## Cationic metabolites detected in female mouse brown adipose tissue after norepinephrine stimulation

Brown adipose tissue was taken from adult female mice housed at thermoneutrality, 30 minutes after a norepinephrine injection that drives near-maximal thermogenesis. The mice were either floxed controls or tamoxifen-induced adipocyte-specific knockouts of PGC-1α, a transcriptional coactivator of mitochondrial biogenesis and oxidative metabolism, and both genotypes are combined here. Charged small molecules were measured by capillary electrophoresis mass spectrometry, and this set covers compounds detected as cations.

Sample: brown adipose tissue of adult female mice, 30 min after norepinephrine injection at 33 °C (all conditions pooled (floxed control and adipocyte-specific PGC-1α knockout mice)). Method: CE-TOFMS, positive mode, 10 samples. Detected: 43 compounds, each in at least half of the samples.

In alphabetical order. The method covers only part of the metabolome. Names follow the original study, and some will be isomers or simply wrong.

Adenine
Adenosine
Alanine
Arginine
Argininosuccinic acid
Asparagine
Aspartic acid
beta-Alanine
Betaine
Carnitine
Carnosine
Choline
Citrulline
Creatine
Creatinine
Cystathionine
GABA
Glutamic acid
Glutamine
Glutathione
Glutathione disulfide
Guanine
Guanosine
Histidine
Hydroxyproline
Hypoxanthine
Inosine
Isoleucine
Leucine
Lysine
Methionine
Ornithine
Phenylalanine
Putrescine
S-Adenosylhomocysteine
S-Adenosylmethionine
Serine
Spermidine
Spermine
Threonine
Tryptophan
Tyrosine
Valine

The detected set is mainly amino acids, polyamines (putrescine, spermidine, spermine), methylation cycle metabolites (S-adenosylmethionine and S-adenosylhomocysteine), purine bases and nucleosides, creatine, carnitine and glutathione. Intermediates of the urea cycle and arginine metabolism such as citrulline, ornithine and argininosuccinic acid are also detected. The list is not ordered by amount.